## Homo sapiens PRDM1 PR domain zinc finger protein 1

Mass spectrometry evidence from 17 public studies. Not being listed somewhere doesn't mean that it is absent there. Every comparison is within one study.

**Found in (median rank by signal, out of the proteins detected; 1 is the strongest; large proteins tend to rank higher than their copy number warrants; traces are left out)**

- NCI-H929 cells  rank 2300 of 8500 (1 study)
- OPM-2 cells  rank 3100 of 8100 (1 study)
- LP-1 cells  rank 3200 of 8100 (1 study)
- stratum corneum  rank 2200 of 3500 (1 study)
- MM.1S cells  rank 2900 of 6200 (4 studies, 1500 to 4100)
- skin  rank 2200 of 3400 (1 study)
- JJN-3 cells  rank 4300 of 8400 (1 study)
- KMS-34 cells  rank 3200 of 4700 (1 study)
- AMO-1 cells  rank 3600 of 5300 (1 study)
- THP-1 macrophages  rank 4000 of 6300 (2 studies, 3700 to 4300)

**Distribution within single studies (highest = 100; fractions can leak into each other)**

- SUM149PT cells 100, BT-20 cells 65, HCC1143 cells 53, HCC1419 cells 48, down to T47D cells 39

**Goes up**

- osteogenic induction for 14 days vs growth medium (day 0), mock control cells — human ASC/TERT1 adipose-derived mesenchymal stem cells carrying an empty vector — quantified only in mock day 14 (n=3)
- stimulation (anti-CD3/CD28, IL-12, IL-18, 18 h) vs IL-2 only — IL-2 expanded human MAIT cells isolated from blood and cultured — 2.8× (n=4)
- interferon gamma (M1 polarisation) vs M-CSF-only control — surface proteins of human monocyte-derived macrophages differentiated in culture from CD14+ blood monocytes — 1.5× (n=2)
- interleukin-4 (M2a polarisation) vs M-CSF-only control — surface proteins of human monocyte-derived macrophages differentiated in culture from CD14+ blood monocytes — 2.4× (n=2)

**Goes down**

- dexamethasone plus spironolactone 10 µM vs solvent control — human MM1.S multiple myeloma cells — 1.6× (n=4)
- MVA infection (4 h) vs mock-infected (4 h) — PMA-differentiated human THP-1 macrophages — 2.6× (n=2)
- MVA infection (12 h) vs mock-infected (12 h) — PMA-differentiated human THP-1 macrophages — 4.6× (n=2)
- MVA infection with cytosine arabinoside (12 h) vs mock-infected (12 h) — PMA-differentiated human THP-1 macrophages — 3.9× (n=2)
- 2-bromopalmitate vs DMSO vehicle — PMA-differentiated human THP-1 macrophages stimulated with LPS and IFNγ for 3 h — 1.9× (n=3)

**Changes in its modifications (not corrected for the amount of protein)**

- S516 phosphorylation (O75626): z-VAD-FMK added to carfilzomib vs carfilzomib alone — human MM.1S multiple myeloma cells — 2.9× higher (n=3)
- S641 and/or S642 and/or T643 phosphorylation (O75626): vvDD-IL2 vaccinia virus infection vs mock — human PANC-1 pancreatic carcinoma cells — 4.2× higher (n=4)
- S644 phosphorylation (O75626): vvDD-IL2 vaccinia virus infection vs mock — human PANC-1 pancreatic carcinoma cells — 4.6× higher (n=4)